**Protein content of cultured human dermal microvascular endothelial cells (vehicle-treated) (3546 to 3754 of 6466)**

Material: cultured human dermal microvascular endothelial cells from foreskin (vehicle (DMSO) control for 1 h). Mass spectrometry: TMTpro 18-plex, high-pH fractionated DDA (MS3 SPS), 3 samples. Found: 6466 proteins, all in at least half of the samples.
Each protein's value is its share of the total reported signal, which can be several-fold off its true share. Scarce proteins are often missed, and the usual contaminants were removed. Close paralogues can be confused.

RAB43 (Ras-related protein Rab-43): 57 ppm; NECTIN3 (Nectin-3): 57 ppm; STX8 (Syntaxin-8): 57 ppm; HERC1 (Probable E3 ubiquitin-protein ligase HERC1): 57 ppm; XIAP (E3 ubiquitin-protein ligase XIAP): 57 ppm; RBBP6 (E3 ubiquitin-protein ligase RBBP6): 57 ppm; CHTOP (Chromatin target of PRMT1 protein): 57 ppm; PCBD2 (Pterin-4-alpha-carbinolamine dehydratase 2): 57 ppm; TFPI (Tissue factor pathway inhibitor): 57 ppm; PMVK (Phosphomevalonate kinase): 57 ppm; UPF3B (Regulator of nonsense transcripts 3B): 57 ppm.
URB2 (Unhealthy ribosome biogenesis protein 2 homolog): 57 ppm; RALGAPB (Ral GTPase-activating protein subunit beta): 57 ppm; GGA2 (ADP-ribosylation factor-binding protein GGA2): 57 ppm; CDK16 (Cyclin-dependent kinase 16): 57 ppm; CHD1L (Chromodomain-helicase-DNA-binding protein 1-like): 57 ppm; ERH (Enhancer of rudimentary homolog): 57 ppm; BTF3L4 (Transcription factor BTF3 homolog 4): 57 ppm; SNRPD1 (Small nuclear ribonucleoprotein Sm D1): 57 ppm; SENP3 (Sentrin-specific protease 3): 57 ppm; PPP4R2 (Serine/threonine-protein phosphatase 4 regulatory subunit 2): 57 ppm; GOLGA1 (Golgin subfamily A member 1): 57 ppm.
IMP3 (U3 small nucleolar ribonucleoprotein protein IMP3): 57 ppm; GRWD1 (Glutamate-rich WD repeat-containing protein 1): 57 ppm; TFB1M (Dimethyladenosine transferase 1, mitochondrial): 57 ppm; MLH1 (DNA mismatch repair protein Mlh1): 57 ppm; STX16 (Syntaxin-16): 57 ppm; ERCC1 (DNA excision repair protein ERCC-1): 57 ppm; MTCL2 (Microtubule cross-linking factor 2): 57 ppm; MGST1 (Microsomal glutathione S-transferase 1): 57 ppm; PRPSAP2 (Phosphoribosyl pyrophosphate synthase-associated protein 2): 57 ppm; LXN (Latexin): 57 ppm; BROX (BRO1 domain-containing protein BROX): 57 ppm.
HSPA12B (Heat shock 70 kDa protein 12B): 57 ppm; BST1 (ADP-ribosyl cyclase/cyclic ADP-ribose hydrolase 2): 57 ppm; MRPS33 (Small ribosomal subunit protein mS33): 56 ppm; ISY1 (Pre-mRNA-splicing factor ISY1 homolog): 56 ppm; MRPL47 (Large ribosomal subunit protein uL29m): 56 ppm; ARFRP1 (ADP-ribosylation factor-related protein 1): 56 ppm; MTPAP (Poly(A) RNA polymerase, mitochondrial): 56 ppm; SCD (Stearoyl-CoA desaturase): 56 ppm; BID (BH3-interacting domain death agonist): 56 ppm; NDUFA7 (NADH dehydrogenase [ubiquinone] 1 alpha subcomplex subunit 7): 56 ppm; PHF3 (PHD finger protein 3): 56 ppm.
DR1 (Protein Dr1): 56 ppm; DTX3L (E3 ubiquitin-protein ligase DTX3L): 56 ppm; CNOT4 (CCR4-NOT transcription complex subunit 4): 56 ppm; CASP3 (Caspase-3): 56 ppm; AP4E1 (AP-4 complex subunit epsilon-1): 56 ppm; PPAN (Suppressor of SWI4 1 homolog): 56 ppm; POGZ (Pogo transposable element with ZNF domain): 56 ppm; WDR47 (WD repeat-containing protein 47): 56 ppm; SHCBP1 (SHC SH2 domain-binding protein 1): 56 ppm; COIL (Coilin): 56 ppm; EIPR1 (EARP and GARP complex-interacting protein 1): 56 ppm.
RANBP9 (Ran-binding protein 9): 56 ppm; ASAP2 (Arf-GAP with SH3 domain, ANK repeat and PH domain-containing protein 2): 56 ppm; NCOA7 (Nuclear receptor coactivator 7): 56 ppm; RFC2 (Replication factor C subunit 2): 56 ppm; MINK1 (Misshapen-like kinase 1): 56 ppm; FAF2 (FAS-associated factor 2): 56 ppm; ARHGAP45 (Rho GTPase-activating protein 45): 56 ppm; PACS2 (Phosphofurin acidic cluster sorting protein 2): 56 ppm; NIPSNAP3A (Protein NipSnap homolog 3A): 56 ppm; GUK1 (Guanylate kinase): 56 ppm; FOXP1 (Forkhead box protein P1): 56 ppm.
THOC1 (THO complex subunit 1): 56 ppm; RARS2 (Probable arginine--tRNA ligase, mitochondrial): 55 ppm; CRLF3 (Cytokine receptor-like factor 3): 55 ppm; BMP1 (Bone morphogenetic protein 1): 55 ppm; LAMTOR5 (Ragulator complex protein LAMTOR5): 55 ppm; ILKAP (Integrin-linked kinase-associated serine/threonine phosphatase 2C): 55 ppm; MVB12A (Multivesicular body subunit 12A): 55 ppm; ZCCHC3 (Zinc finger CCHC domain-containing protein 3): 55 ppm; NUDT3 (Diphosphoinositol polyphosphate phosphohydrolase 1): 55 ppm; STX11 (Syntaxin-11): 55 ppm; APTX (Aprataxin): 55 ppm.
NDUFAF7 (Protein arginine methyltransferase NDUFAF7, mitochondrial): 55 ppm; NDUFA8 (NADH dehydrogenase [ubiquinone] 1 alpha subcomplex subunit 8): 55 ppm; PDRG1 (p53 and DNA damage-regulated protein 1): 55 ppm; ENOPH1 (Enolase-phosphatase E1): 55 ppm; SPTBN2 (Spectrin beta chain, non-erythrocytic 2): 55 ppm; SOAT1 (Sterol O-acyltransferase 1): 55 ppm; LMCD1 (LIM and cysteine-rich domains protein 1): 55 ppm; ACY1 (Aminoacylase-1): 55 ppm; PSMB2 (Proteasome subunit beta type-2): 55 ppm; BCL2L1 (Bcl-2-like protein 1): 55 ppm; MMAB (Corrinoid adenosyltransferase MMAB): 55 ppm.
ALG11 (GDP-Man:Man(3)GlcNAc(2)-PP-Dol alpha-1,2-mannosyltransferase): 55 ppm; MRPS35 (Small ribosomal subunit protein mS35): 55 ppm; TRIM5 (Tripartite motif-containing protein 5): 55 ppm; TRIR (Telomerase RNA component interacting RNase): 55 ppm; PSMB10 (Proteasome subunit beta type-10): 55 ppm; NAA16 (N-alpha-acetyltransferase 16, NatA auxiliary subunit): 55 ppm; RPS27L (Ribosomal protein eS27-like): 55 ppm; TMEM201 (Transmembrane protein 201): 55 ppm; RELA (Transcription factor p65): 55 ppm; MEX3D (RNA-binding protein MEX3D): 55 ppm; BMPR2 (Bone morphogenetic protein receptor type-2): 55 ppm.
C1orf50 (Uncharacterized protein C1orf50): 54 ppm; GMPR2 (GMP reductase 2): 54 ppm; TTC13 (Tetratricopeptide repeat protein 13): 54 ppm; ATF7IP (Activating transcription factor 7-interacting protein 1): 54 ppm; PKIG (cAMP-dependent protein kinase inhibitor gamma): 54 ppm; SBF1 (Myotubularin-related protein 5): 54 ppm; MMGT1 (ER membrane protein complex subunit 5): 54 ppm; FARS2 (Phenylalanine--tRNA ligase, mitochondrial): 54 ppm; ACP2 (Lysosomal acid phosphatase): 54 ppm; SRPX (Sushi repeat-containing protein SRPX): 54 ppm; NTMT1 (N-terminal Xaa-Pro-Lys N-methyltransferase 1): 54 ppm.
NUP35 (Nucleoporin NUP35): 54 ppm; C2CD5 (C2 domain-containing protein 5): 54 ppm; UHRF1 (E3 ubiquitin-protein ligase UHRF1): 54 ppm; NEDD4L (E3 ubiquitin-protein ligase NEDD4-like): 54 ppm; CDK7 (Cyclin-dependent kinase 7): 54 ppm; MTHFD2 (Bifunctional methylenetetrahydrofolate dehydrogenase/cyclohydrolase, mitochondrial): 54 ppm; PDE6D (Retinal rod rhodopsin-sensitive cGMP 3',5'-cyclic phosphodiesterase subunit delta): 54 ppm; AUP1 (Lipid droplet-regulating VLDL assembly factor AUP1): 54 ppm; LSM14A (Protein LSM14 homolog A): 54 ppm; LIMK2 (LIM domain kinase 2): 54 ppm; NSRP1 (Nuclear speckle splicing regulatory protein 1): 54 ppm.
TRIP6 (Thyroid receptor-interacting protein 6): 54 ppm; GNPNAT1 (Glucosamine 6-phosphate N-acetyltransferase): 54 ppm; CD276 (CD276 antigen): 54 ppm; RABL3 (Rab-like protein 3): 54 ppm; MTIF3 (Translation initiation factor IF-3, mitochondrial): 54 ppm; RIDA (2-iminobutanoate/2-iminopropanoate deaminase): 54 ppm; DCTD (Deoxycytidylate deaminase): 54 ppm; PTPRF (Receptor-type tyrosine-protein phosphatase F): 53 ppm; CASP7 (Caspase-7): 53 ppm; RHBDF1 (Inactive rhomboid protein 1): 53 ppm; WBP4 (WW domain-binding protein 4): 53 ppm.
RCN3 (Reticulocalbin-3): 53 ppm; CREB1 (Cyclic AMP-responsive element-binding protein 1): 53 ppm; ZFP36L2 (mRNA decay activator protein ZFP36L2): 53 ppm; MIS12 (Protein MIS12 homolog): 53 ppm; ARHGAP12 (Rho GTPase-activating protein 12): 53 ppm; FAR1 (Fatty acyl-CoA reductase 1): 53 ppm; THOC3 (THO complex subunit 3): 53 ppm; INTS6 (Integrator complex subunit 6): 53 ppm; KIF23 (Kinesin-like protein KIF23): 53 ppm; WWTR1 (WW domain-containing transcription regulator protein 1): 53 ppm; CNPY2 (Protein canopy homolog 2): 53 ppm.
NDUFAB1 (Acyl carrier protein, mitochondrial): 53 ppm; MBD2 (Methyl-CpG-binding domain protein 2): 53 ppm; ANKRD13A (Ankyrin repeat domain-containing protein 13A): 53 ppm; NUDT16 (U8 snoRNA-decapping enzyme): 53 ppm; FXR2 (RNA-binding protein FXR2): 53 ppm; SYVN1 (E3 ubiquitin-protein ligase synoviolin): 53 ppm; ARHGAP25 (Rho GTPase-activating protein 25): 53 ppm; ELP4 (Elongator complex protein 4): 53 ppm; RDH14 (Retinol dehydrogenase 14): 53 ppm; FAR2 (Fatty acyl-CoA reductase 2): 53 ppm; ERCC3 (General transcription and DNA repair factor IIH helicase/translocase subunit XPB): 53 ppm.
CYB5R1 (NADH-cytochrome b5 reductase 1): 53 ppm; CAMSAP2 (Calmodulin-regulated spectrin-associated protein 2): 53 ppm; PFDN4 (Prefoldin subunit 4): 53 ppm; RBCK1 (RanBP-type and C3HC4-type zinc finger-containing protein 1): 53 ppm; DOCK5 (Dedicator of cytokinesis protein 5): 53 ppm; TP53BP2 (Apoptosis-stimulating of p53 protein 2): 52 ppm; CD81 (CD81 antigen): 52 ppm; ANKRD28 (Serine/threonine-protein phosphatase 6 regulatory ankyrin repeat subunit A): 52 ppm; MT-ND4 (NADH-ubiquinone oxidoreductase chain 4): 52 ppm; ANAPC16 (Anaphase-promoting complex subunit 16): 52 ppm; XPC (DNA repair protein complementing XP-C cells): 52 ppm.
PDXK (Pyridoxal kinase): 52 ppm; NDUFB4 (NADH dehydrogenase [ubiquinone] 1 beta subcomplex subunit 4): 52 ppm; C1orf198 (Uncharacterized protein C1orf198): 52 ppm; PSMB9 (Proteasome subunit beta type-9): 52 ppm; MSRA (Mitochondrial peptide methionine sulfoxide reductase): 52 ppm; MECR (Enoyl-[acyl-carrier-protein] reductase, mitochondrial): 52 ppm; MRPL37 (Large ribosomal subunit protein mL37): 52 ppm; CHEK2 (Serine/threonine-protein kinase Chk2): 52 ppm; SUMO1 (Small ubiquitin-related modifier 1): 52 ppm; U2AF1 (Splicing factor U2AF 35 kDa subunit): 52 ppm; ATF2 (Cyclic AMP-dependent transcription factor ATF-2): 52 ppm.
FAM91A1 (Protein FAM91A1): 52 ppm; EHMT1 (Histone-lysine N-methyltransferase EHMT1): 52 ppm; FIP1L1 (Pre-mRNA 3'-end-processing factor FIP1): 52 ppm; MAN1A1 (Mannosyl-oligosaccharide 1,2-alpha-mannosidase IA): 52 ppm; ATE1 (Arginyl-tRNA--protein transferase 1): 52 ppm; ARB2A (Cotranscriptional regulator ARB2A): 52 ppm; LEO1 (RNA polymerase-associated protein LEO1): 52 ppm; LRCH2 (Leucine-rich repeat and calponin homology domain-containing protein 2): 52 ppm; ERCC4 (DNA repair endonuclease XPF): 52 ppm; TPRG1L (Tumor protein p63-regulated gene 1-like protein): 52 ppm; OSBPL11 (Oxysterol-binding protein-related protein 11): 52 ppm.
ATP6AP2 (Renin receptor): 51 ppm; SREK1 (Splicing regulatory glutamine/lysine-rich protein 1): 51 ppm; EXOSC9 (Exosome complex component RRP45): 51 ppm; PTPRA (Receptor-type tyrosine-protein phosphatase alpha): 51 ppm; TM9SF3 (Transmembrane 9 superfamily member 3): 51 ppm; ADGRF5 (Adhesion G protein-coupled receptor F5): 51 ppm; UBE2E1 (Ubiquitin-conjugating enzyme E2 E1): 51 ppm; KLC2 (Kinesin light chain 2): 51 ppm; TRADD (Tumor necrosis factor receptor type 1-associated DEATH domain protein): 51 ppm; BET1 (BET1 homolog): 51 ppm; SEH1L (Nucleoporin SEH1): 51 ppm.
CYB5A (Cytochrome b5): 51 ppm; AVL9 (Late secretory pathway protein AVL9 homolog): 51 ppm; VPS37B (Vacuolar protein sorting-associated protein 37B): 51 ppm; COA7 (Cytochrome c oxidase assembly factor 7): 51 ppm; VMA21 (Vacuolar ATPase assembly integral membrane protein VMA21): 51 ppm; SIRPA (Tyrosine-protein phosphatase non-receptor type substrate 1): 51 ppm; GALNT6 (Polypeptide N-acetylgalactosaminyltransferase 6): 51 ppm; CLASRP (CLK4-associating serine/arginine rich protein): 51 ppm; SCCPDH (Saccharopine dehydrogenase-like oxidoreductase): 50 ppm; KIRREL1 (Kin of IRRE-like protein 1): 50 ppm; ARL8A (ADP-ribosylation factor-like protein 8A): 50 ppm.